## Cricetulus griseus I79_011926 (Amyloid-beta A4 protein)

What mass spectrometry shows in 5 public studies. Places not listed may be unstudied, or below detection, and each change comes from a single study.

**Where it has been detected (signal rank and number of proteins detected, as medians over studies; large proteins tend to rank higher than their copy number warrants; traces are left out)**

• CHO-K1GS cells [#1100 of 4700 (1 study)]
• CHO-K1 cells [#2200 of 4400 (3 studies, 2100 to 2600)]

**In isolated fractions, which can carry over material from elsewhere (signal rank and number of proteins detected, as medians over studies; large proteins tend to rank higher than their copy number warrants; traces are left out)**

• CHO cells, culture medium [#80 of 1400 (1 study)]
• CHO cells, subcellular fractions pooled [#1300 of 4600 (1 study)]

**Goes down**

• non-antibody-producing CHO-K1GS cells grown in shake-flask culture | stationary phase (168 h) vs exponential growth phase (96 h) | 2.8x (n=4)